GAD2, Glutamate decarboxylase 2, Arabidopsis thaliana

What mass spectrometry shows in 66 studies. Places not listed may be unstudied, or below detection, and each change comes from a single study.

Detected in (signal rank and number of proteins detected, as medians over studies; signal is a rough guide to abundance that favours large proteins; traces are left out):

- leaf epidermis; no. 39 of 3700 (1 study)
- leaf epidermis (Arabidopsis thaliana with Fusarium graminearum); no. 42 of 3600 (1 study)
- leaf trichomes; no. 83 of 940 (1 study)
- rosette; no. 260 of 2500 (5 studies, 230 to 990)
- shoot; no. 410 of 4400 (5 studies, 360 to 1000)
- whole plant; no. 430 of 4600 (5 studies, 240 to 2100)
- leaf; no. 300 of 2100 (17 studies, middle half 240 to 420)
- root; no. 560 of 5700 (6 studies, 250 to 1000)
- seedling (Arabidopsis thaliana with Actinacidiphila cocklensis); no. 540 of 2400 (1 study)
- seedling (Arabidopsis thaliana with Actinacidiphila bryophytorum); no. 580 of 2400 (1 study)
- seedling; no. 780 of 3800 (18 studies, middle half 510 to 1100)
- cultured cells; no. 2400 of 5100 (2 studies, 2100 to 2600)

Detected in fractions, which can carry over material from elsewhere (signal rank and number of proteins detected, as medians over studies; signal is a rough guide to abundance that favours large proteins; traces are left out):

- leaf, Golgi apparatus; no. 86 of 730 (1 study)
- hypocotyl, cytosol; no. 180 of 2900 (1 study)
- leaf, apoplastic fluid; no. 140 of 1300 (1 study)
- leaf, membranes; no. 240 of 2600 (1 study)
- leaf apoplast, apoplastic fluid; no. 220 of 1400 (2 studies, 200 to 240)
- leaf apoplast, apoplastic fluid (Arabidopsis thaliana with Albugo laibachii); no. 290 of 2000 (1 study)
- leaf, cell wall; no. 330 of 2300 (1 study)
- leaf apoplast, apoplastic fluid (Arabidopsis thaliana with Albugo candida); no. 310 of 2000 (1 study)
- cotyledon, soluble fraction; no. 340 of 1800 (1 study)
- leaf, ammonium sulfate fraction; no. 370 of 1300 (1 study)
- chloroplasts; no. 740 of 3700 (1 study)

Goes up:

- dry seeds of Arabidopsis thaliana | YFP-AFP2 overexpression vs dwa1 dwa2 double mutant, both in dwa1 dwa2 background | quantified only in YFP-AFP2 dwa1 dwa2 (n=3)
- 3-day-old Arabidopsis thaliana seedlings | heterozygous uS10c deletion vs wild type | 1.8x (n=3)
- 3-day-old Arabidopsis thaliana seedlings | bpg2 mutant with heterozygous uS10c deletion vs wild type | 1.6x (n=3)
- Arabidopsis thaliana Col-0 plants | nitrogen starvation vs control with nitrogen | 1.8x (n=4)
- Arabidopsis thaliana plants | nitrogen starvation vs control with nitrogen, in atg5 knockout | 1.6x (n=4)
- Arabidopsis thaliana plants | nitrogen starvation vs control with nitrogen, in atg7 knockout | 1.6x (n=4)
- Arabidopsis thaliana plants | nitrogen starvation vs control with nitrogen, in atg8 nine-gene mutant | 1.7x (n=4)

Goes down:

- leaves of 28-day-old Arabidopsis thaliana plants | pNHP2 line vs wild type | 1.5x (n=3)
- seeds of Arabidopsis thaliana accession Cvi-0 | imbibed (48 h) vs after-ripened seeds, monosomal fraction | quantified only in Cvi AR mono (n=3)

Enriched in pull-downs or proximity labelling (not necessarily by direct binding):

- streptavidin-enriched biotinylated proteins from aerial parts of estradiol-induced transgenic Arabidopsis thaliana plants | MKK1-TurboID pull-down vs TurboID alone | 3.6x (n=3)
- streptavidin pull-downs of biotinylated proteins from 4-day-old Arabidopsis thaliana seedlings | PNET1-TurboID pull-down vs wild type | 11x (n=2)